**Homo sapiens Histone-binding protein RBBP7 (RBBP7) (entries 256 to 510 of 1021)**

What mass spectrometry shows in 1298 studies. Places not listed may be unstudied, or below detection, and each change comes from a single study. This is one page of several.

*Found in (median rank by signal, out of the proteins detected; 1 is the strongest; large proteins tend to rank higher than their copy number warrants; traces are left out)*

* fibroblasts (Homo sapiens with Human betaherpesvirus 5) [#760 of 6900 (1 study)]
* HMC3 cells [#830 of 8100 (2 studies, 600 to 1100)]
* melanoma [#790 of 7300 (3 studies, 760 to 2500)]
* mammary xenograft tumor (Homo sapiens with Mus musculus) [#840 of 8100 (1 study)]
* NCI-H838 cells [#520 of 3100 (1 study)]
* SUP-T1 cells [#480 of 2700 (2 studies, 280 to 680)]
* H292 cells [#380 of 1700 (1 study)]
* HFFF-TERT fibroblasts (Homo sapiens with Vaccinia virus) [#780 of 6900 (2 studies, 680 to 880)]
* TEX cells [#770 of 6800 (1 study)]
* articular chondrocytes [#790 of 7200 (1 study)]
* Caki-2 cells [#430 of 2100 (2 studies, 320 to 540)]
* KMS-34 cells [#640 of 4700 (1 study)]
* bone marrow [#590 of 3800 (2 studies, 490 to 680)]
* BT-474 cells [#720 of 5800 (4 studies, 440 to 2500)]
* metastatic pancreatic ductal adenocarcinoma tumor [#790 of 7000 (1 study)]
* HCT116 cells [#680 of 5100 (34 studies, middle half 470 to 1100)]
* MM.1S cells [#720 of 5600 (8 studies, middle half 380 to 960)]
* NCI-H2030 cells [#720 of 5600 (2 studies, 620 to 820)]
* urothelial tumor cells [#590 of 3700 (1 study)]
* HCT-15 cells [#740 of 5900 (2 studies, 230 to 1200)]
* HFFF-TERT fibroblasts [#800 of 6900 (2 studies, 720 to 880)]
* LNCaP cells [#750 of 6000 (7 studies, 290 to 2400)]
* AML blasts [#740 of 5800 (2 studies, 630 to 850)]
* LNCaP-abl cells [#420 of 1900 (1 study)]
* ERα-CALUX cells [#670 of 4700 (1 study)]
* HK-2 cells [#670 of 4600 (2 studies, 360 to 970)]
* cardiac microtissue [#570 of 3300 (1 study)]
* liver sinusoidal endothelial cells [#820 of 6800 (1 study)]
* LS174T cells [#680 of 4700 (2 studies, 560 to 810)]
* HPDE cells [#500 of 2500 (1 study)]
* hTERT-BJ-5ta fibroblasts [#480 of 2300 (1 study)]
* NCI-H1568 cells [#840 of 7200 (1 study)]
* SK-N-BE(2) cells (Homo sapiens with Human alphaherpesvirus 3) [#750 of 5600 (1 study)]
* adipose-derived stem cells [#560 of 3100 (1 study)]
* dental pulp stem cells [#660 of 4400 (1 study)]
* Ishikawa cells [#740 of 5400 (2 studies, 600 to 880)]
* HT-29 cells [#860 of 7100 (6 studies, 310 to 2400)]
* MKN cells [#480 of 2200 (1 study)]
* SW1463 cells [#950 of 8600 (1 study)]
* THP-1 cells [#710 of 4800 (16 studies, middle half 400 to 880)]
* NCM460 cells [#380 of 1300 (1 study)]
* HFE cells [#420 of 1700 (1 study)]
* induced hepatocytes [#790 of 5900 (1 study)]
* JeKo-1 cells [#780 of 5500 (1 study)]
* SNU-475 cells [#330 of 1000 (1 study)]
* MCF7-TR cells [#580 of 3100 (1 study)]
* HEK293T cells (Homo sapiens with Human immunodeficiency virus 2) [#300 of 820 (1 study)]
* meibomian gland carcinoma cells [#640 of 3800 (1 study)]
* keratinocytes [#670 of 4100 (6 studies, 350 to 1100)]
* SK-N-SH cells (Homo sapiens with Severe acute respiratory syndrome coronavirus 2) [#720 of 4600 (1 study)]
* AMO-1 cells [#660 of 3900 (2 studies, 410 to 920)]
* EA.hy926 cells [#940 of 7900 (2 studies, 510 to 1400)]
* Capan-2 cells [#520 of 2400 (3 studies, 420 to 1000)]
* Hs 578T cells [#800 of 5600 (2 studies, 780 to 820)]
* U937 cells [#780 of 5400 (6 studies, 70 to 1700)]
* SK-OV-3 cells [#710 of 4400 (4 studies, 560 to 1800)]
* GSC456 glioblastoma stem cells [#900 of 7000 (1 study)]
* jejunal enteroids [#880 of 6700 (1 study)]
* H226 cells [#600 of 3100 (1 study)]
* HFFF-TERT fibroblasts (Homo sapiens with human cytomegalovirus) [#820 of 5800 (1 study)]
* Huh7 cells [#900 of 6900 (13 studies, middle half 500 to 1200)]
* 293T cells [#800 of 5400 (2 studies, 300 to 1300)]
* kidney organoids [#680 of 3800 (2 studies, 470 to 890)]
* bladder cancer cell lines [#780 of 4900 (1 study)]
* OCI-AML3 cells [#730 of 4300 (3 studies, 390 to 1800)]
* transplanted colon organoids [#760 of 4700 (1 study)]
* SQ20B cells [#640 of 3200 (1 study)]
* HCC827 cells [#750 of 4500 (2 studies, 530 to 980)]
* T cells [#700 of 3900 (6 studies, 450 to 1000)]
* CD8+ T cells [#580 of 2600 (3 studies, 250 to 1100)]
* brain microvascular endothelial cells [#790 of 4900 (5 studies, 340 to 3000)]
* patient-derived tumoroids [#920 of 6600 (1 study)]
* RKO cells [#840 of 5600 (8 studies, middle half 590 to 2300)]
* SU.86.86 cells [#1000 of 7900 (1 study)]
* OMM2.3 cells [#650 of 3300 (1 study)]
* pancreatic cancer cells [#900 of 6300 (3 studies, 410 to 1900)]
* endometrium [#720 of 4000 (1 study)]
* induced pluripotent stem cells [#970 of 7000 (20 studies, middle half 320 to 1600)]
* WaGa cells (Homo sapiens with Merkel cell polyomavirus) [#750 of 4200 (1 study)]
* embryonic stem cells [#980 of 7100 (6 studies, 550 to 1300)]
* IMR-90 cells [#1000 of 7500 (1 study)]
* cerebral organoids [#870 of 5400 (9 studies, middle half 760 to 1100)]
* PANC-1 and stellate cell co-culture [#550 of 2200 (1 study)]
* HFF-1 cells (Homo sapiens with Human betaherpesvirus 5) [#850 of 5100 (1 study)]
* THP-1 macrophages [#830 of 4800 (8 studies, middle half 500 to 1100)]
* ovary [#710 of 3600 (2 studies, 440 to 980)]
* neuroblastoma cells [#470 of 1600 (3 studies, 260 to 1100)]
* testis [#910 of 5700 (1 study)]
* umbilical vein endothelial cells [#770 of 4100 (6 studies, 350 to 1400)]
* SK-N-BE(2) cells [#970 of 6600 (2 studies, 720 to 1200)]
* cervical squamous cell carcinoma cells [#960 of 6300 (1 study)]
* A549 cells (Homo sapiens with Simian adenovirus Y25 with Severe acute respiratory syndrome coronavirus 2) [#960 of 6400 (1 study)]
* NALM-6 cells [#1100 of 8100 (1 study)]
* urothelial tumoroids [#750 of 3800 (1 study)]
* RPE1 cells [#670 of 3000 (5 studies, 320 to 2800)]
* mobilized peripheral blood CD34+ cells [#1100 of 8300 (1 study)]
* liver metastasis [#1000 of 7000 (1 study)]
* endothelial cells [#630 of 2700 (2 studies, 210 to 1000)]
* SaOS-2 cells [#1000 of 7000 (1 study)]
* HEK293A cells [#820 of 4400 (1 study)]
* thoracic aorta [#1000 of 6800 (1 study)]
* bone marrow mesenchymal progenitor cells [#740 of 3500 (1 study)]
* BPH1 cells [#500 of 1600 (1 study)]
* Huh-7 Lunet cells [#650 of 2700 (1 study)]
* pluripotent stem cell-derived neurons [#800 of 4100 (1 study)]
* HFFF-TERT fibroblasts (Homo sapiens with Human betaherpesvirus 5) [#1000 of 7000 (2 studies, 670 to 1400)]
* cortical neurons [#580 of 2200 (1 study)]
* SUM159PT cells [#940 of 5600 (6 studies, 310 to 2300)]
* double-positive cells [#970 of 5800 (1 study)]
* RCC4 cells [#1000 of 6300 (1 study)]
* iPSC-derived podocytes [#750 of 3400 (1 study)]
* activated CD4+ T cells [#750 of 3400 (1 study)]
* U1 cells (Homo sapiens with Human immunodeficiency virus 1) [#1000 of 6400 (1 study)]
* HepG2 cells [#1000 of 6000 (20 studies, middle half 660 to 1900)]
* OCI-Ly1 cells [#1200 of 7900 (1 study)]
* differentiated SH-SY5Y cells [#480 of 1300 (1 study)]
* BT-549 cells [#1000 of 5900 (4 studies, 360 to 1700)]
* OE19 cells [#750 of 3200 (1 study)]
* SUIT-2 cells [#640 of 2300 (2 studies, 330 to 940)]
* anterior lens capsule [#990 of 5500 (1 study)]
* tumor pericytes [#1000 of 5600 (1 study)]
* iPSC-derived retinal pigment epithelium [#1200 of 7600 (1 study)]
* A1847 cells [#900 of 4400 (1 study)]
* ReN-derived astrocytes [#650 of 2300 (1 study)]
* A-498 cells [#990 of 5300 (2 studies, 460 to 1500)]
* HFF-1 cells (Homo sapiens with Monkeypox virus) [#750 of 3000 (1 study)]
* PC-3 and PC-3M cells [#700 of 2600 (1 study)]
* adipose tissue mast cells [#740 of 3000 (1 study)]
* pericytes (Homo sapiens with Severe acute respiratory syndrome coronavirus 2) [#1100 of 6500 (1 study)]
* HFF-1 cells [#940 of 4700 (4 studies, 680 to 2600)]
* prostate cancer organoids [#1200 of 7100 (1 study)]
* SCC-25 cells [#780 of 3300 (1 study)]
* THP-1 cells (Homo sapiens with Mycobacterium marinum) [#760 of 3100 (1 study)]
* AsPC-1 cells [#880 of 4000 (3 studies, 750 to 1000)]
* 786-O cells [#610 of 1900 (2 studies, 490 to 740)]
* leukemic stem/progenitor cells [#1200 of 7800 (1 study)]
* astrocytes (Homo sapiens with Human immunodeficiency virus 1 with Severe acute respiratory syndrome coronavirus 2) [#1100 of 5600 (1 study)]
* Hs 766T cells [#690 of 2400 (2 studies, 500 to 880)]
* IMR-32 cells [#800 of 3200 (1 study)]
* kidney tubular epithelial cells [#1400 of 9200 (1 study)]
* iPS cells [#830 of 3400 (5 studies, 230 to 1300)]
* intestinal epithelial cell monolayers [#1100 of 5500 (1 study)]
* ARPE-19 cells [#1200 of 6600 (2 studies, 440 to 1900)]
* adrenal medulla [#710 of 2400 (1 study)]
* colon mucosa [#880 of 3700 (4 studies, 760 to 900)]
* CFPAC-1 cells [#690 of 2300 (1 study)]
* glioblastoma primary cells [#820 of 3200 (1 study)]
* luminal progenitor cells [#1100 of 5800 (1 study)]
* SCC13 cells [#960 of 4400 (1 study)]
* OCI-AML2 cells [#1100 of 5200 (2 studies, 420 to 1700)]
* patient-derived glioblastoma cells [#940 of 4100 (1 study)]
* 293T cells (Homo sapiens with Severe acute respiratory syndrome coronavirus 2) [#1300 of 7600 (1 study)]
* neurons [#1100 of 5800 (1 study)]
* JHOC-5 cells [#1200 of 6900 (2 studies, 710 to 1800)]
* NB1 cells [#1400 of 8300 (2 studies, 540 to 2200)]
* breast [#1100 of 5900 (1 study)]
* THP-1 macrophages (Homo sapiens with Vaccinia virus) [#1300 of 7200 (1 study)]
* SeAx cells [#880 of 3500 (1 study)]
* esophagus [#1100 of 5800 (3 studies, 370 to 2100)]
* BT40 cells [#1000 of 4600 (1 study)]
* CD8+ T cell clones [#800 of 2800 (1 study)]
* umbilical cord blood [#700 of 2200 (1 study)]
* diffuse intrinsic pontine glioma cells [#770 of 2600 (1 study)]
* skin mast cells [#810 of 2900 (1 study)]
* bone marrow stromal stem cells [#920 of 3700 (1 study)]
* A673 cells [#1200 of 5900 (2 studies, 830 to 1500)]
* fibroblasts (Homo sapiens with Murine respirovirus) [#1300 of 7300 (1 study)]
* valve interstitial cells [#1300 of 7600 (1 study)]
* hepatic progenitor cells [#890 of 3400 (1 study)]
* colon organoids [#880 of 3300 (3 studies, 380 to 2200)]
* CuFi-5 cells [#920 of 3700 (1 study)]
* AML cells [#1200 of 5800 (4 studies, 430 to 1600)]
* exocrine pancreas [#1200 of 5800 (2 studies, 670 to 1700)]
* stem cell-derived cerebral organoids [#1200 of 5600 (1 study)]
* induced regulatory T cells [#910 of 3500 (1 study)]
* vertebra bone marrow [#1100 of 5400 (1 study)]
* pericytes (Homo sapiens with Human immunodeficiency virus 1 with Severe acute respiratory syndrome coronavirus 2) [#1300 of 6500 (1 study)]
* A431 cells [#1000 of 4400 (3 studies, 260 to 1600)]
* colorectal adenoma [#1100 of 5200 (2 studies, 1100 to 1200)]
* MDA-MB-435 cells [#710 of 2000 (1 study)]
* HD-MB03 cells [#1000 of 4300 (2 studies, 370 to 1700)]
* LN-229 cells [#700 of 2000 (2 studies, 350 to 1100)]
* dermal microvascular endothelial cells [#1300 of 6700 (2 studies, 390 to 2200)]
* TT cells [#1400 of 8100 (1 study)]
* bile duct [#1100 of 4600 (1 study)]
* colorectal cancer organoids [#1100 of 4600 (4 studies, 650 to 3300)]
* stem cell-derived cardiomyocyte aggregates [#1000 of 4000 (1 study)]
* DU145 cells [#1300 of 6200 (2 studies, 530 to 2000)]
* H1944 cells [#840 of 2700 (1 study)]
* breast tumor [#1000 of 3900 (6 studies, 200 to 2200)]
* frontal lobe [#880 of 3000 (1 study)]
* UPMD2 cells [#920 of 3200 (1 study)]
* astrocytes (Homo sapiens with Severe acute respiratory syndrome coronavirus 2) [#1200 of 5600 (1 study)]
* astrocytes [#1000 of 4000 (3 studies, 260 to 1500)]
* skin tumor [#1300 of 6500 (1 study)]
* placenta barrier model [#1400 of 7000 (1 study)]
* chronic lymphocytic leukemia cells [#1000 of 3800 (3 studies, 670 to 1700)]
* brain endothelial cells [#1500 of 8500 (1 study)]
* circulating osteoprogenitor cells [#880 of 2900 (1 study)]
* CD4+ CAR-T cells [#1200 of 5100 (1 study)]
* HSC-6 cells [#950 of 3200 (1 study)]
* peripheral blood mononuclear cells [#1300 of 6100 (4 studies, 740 to 3500)]
* placental villi (Homo sapiens with Zika virus) [#970 of 3200 (1 study)]
* SCC61 cells [#990 of 3300 (1 study)]
* NUGC cells [#820 of 2200 (1 study)]
* fibroblasts [#1300 of 5700 (6 studies, 570 to 2100)]
* pancreatic duct-like organoids [#1200 of 5200 (2 studies, 600 to 1900)]
* Calu-3 cells (Homo sapiens with Severe acute respiratory syndrome coronavirus 2) [#1500 of 7400 (4 studies, 730 to 1600)]
* UPMM3 cells [#980 of 3200 (1 study)]
* LPS141 cells [#1400 of 6600 (1 study)]
* neutrophils [#1100 of 3900 (2 studies, 970 to 1200)]
* placenta [#780 of 2000 (2 studies, 520 to 1000)]
* lymphoblastoid cells [#1000 of 3600 (2 studies, 970 to 1100)]
* organotypic epidermis [#1400 of 6700 (1 study)]
* LM2 cells [#1500 of 7400 (1 study)]
* U2OS cells [#1200 of 5000 (19 studies, middle half 660 to 1700)]
* head and neck squamous cell carcinoma tumor [#1700 of 9200 (1 study)]
* adrenal gland [#1400 of 6300 (3 studies, 1300 to 2000)]
* myoblasts [#920 of 2700 (2 studies, 760 to 1100)]
* ES-2 cells [#1200 of 4800 (1 study)]
* neural stem cell spheroids [#920 of 2600 (1 study)]
* tumor [#1400 of 6200 (1 study)]
* Burkitt lymphoma tumor [#1300 of 4900 (1 study)]
* WM-266-4 cells [#900 of 2500 (1 study)]
* cultured breast cell line [#1500 of 6900 (1 study)]
* melanoma tumor [#940 of 2700 (1 study)]
* cancer cell lines [#1500 of 6900 (2 studies, 1400 to 1600)]
* Calu-3 cells [#1600 of 7400 (2 studies, 1400 to 1700)]
* B cells [#1300 of 4900 (2 studies, 690 to 1900)]
* trophectoderm stem cells [#1000 of 3000 (1 study)]
* retinal pigment epithelium [#1600 of 7100 (1 study)]
* alveolar type 2 epithelial cells [#950 of 2600 (1 study)]
* lung [#1100 of 3400 (7 studies, 870 to 2600)]
* CD4+ T cells [#1300 of 5200 (4 studies, 750 to 1400)]
* iPSC-derived midbrain dopaminergic neurons [#1500 of 6800 (2 studies, 810 to 2300)]
* jejunal enterocytes [#1500 of 6200 (1 study)]
* placental villi [#1100 of 3200 (1 study)]
* Huh1 cells [#1400 of 5900 (2 studies, 960 to 1900)]
* dermal fibroblasts [#1300 of 5000 (9 studies, middle half 740 to 1500)]
* jejunal mucosa [#1500 of 6400 (1 study)]
* bone marrow plasma cells [#1300 of 4900 (2 studies, 430 to 2200)]
* T24 cells [#1200 of 4400 (4 studies, 660 to 1600)]
* myoblasts (Homo sapiens with Zika virus) [#1100 of 3300 (1 study)]
* pancreatic islets [#1300 of 4700 (3 studies, 520 to 1600)]
* lentoid bodies [#1800 of 8700 (1 study)]
* lung tumor [#1300 of 4700 (5 studies, 840 to 2100)]
* KM12 cells [#1400 of 5500 (2 studies, 1100 to 1700)]
* AGS cells [#1400 of 5300 (3 studies, 1200 to 2200)]
* prostate [#1300 of 4700 (2 studies, 1200 to 1400)]
* midbrain organoids [#1500 of 6300 (1 study)]
* Patu-T cells [#1000 of 2800 (1 study)]
* cardiac organoids [#1400 of 5200 (2 studies, 750 to 2100)]
* QH cells [#1200 of 3500 (1 study)]
* hepatic stellate cells [#1600 of 6400 (1 study)]
* pancreatic neuroendocrine neoplasm [#1600 of 7000 (1 study)]